# Arabidopsis thaliana SSB2 Nucleic acid-binding, OB-fold-like protein

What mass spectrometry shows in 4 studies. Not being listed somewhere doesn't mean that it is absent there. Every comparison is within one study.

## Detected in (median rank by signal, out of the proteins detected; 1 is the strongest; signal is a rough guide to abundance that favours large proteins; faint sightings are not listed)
* mature pollen  #1100 of 3700 (1 study)
* seed  #3900 of 7800 (1 study)

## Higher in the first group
* whole Arabidopsis thaliana plants | var1-1 mutant vs wild type, under cold stress at 12 °C | quantified only in var1 cold (n=3)

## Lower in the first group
* seeds of Arabidopsis thaliana accession Cvi-0 vs seeds of Arabidopsis thaliana accession Col-0 | Cvi-0 vs Col-0, imbibed seeds, monosomal fraction | 1.7x (n=3)